Title: FDXR NADPH:adrenodoxin oxidoreductase, mitochondrial in Gallus gallus

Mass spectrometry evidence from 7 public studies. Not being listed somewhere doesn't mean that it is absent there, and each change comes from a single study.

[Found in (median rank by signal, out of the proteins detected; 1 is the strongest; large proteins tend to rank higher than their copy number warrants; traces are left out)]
liver	#1300 of 5300 (1 study)
brain	#2100 of 6300 (1 study)
DT40 cells	#2000 of 5100 (2 studies, 1700 to 2200)
midbrain	#3500 of 5800 (1 study)
chondrogenic micromass culture	#3700 of 5900 (1 study)

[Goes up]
chondrogenic micromass cultures from chicken embryonic limb bud chondroprogenitor cells | day 15 vs day 1 of chondrogenic culture | 1.6x (n=3)

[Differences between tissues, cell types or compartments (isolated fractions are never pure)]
Gallus gallus embryo cells | migrasomes (trypsin) vs cell body | 1.5x higher (n=2)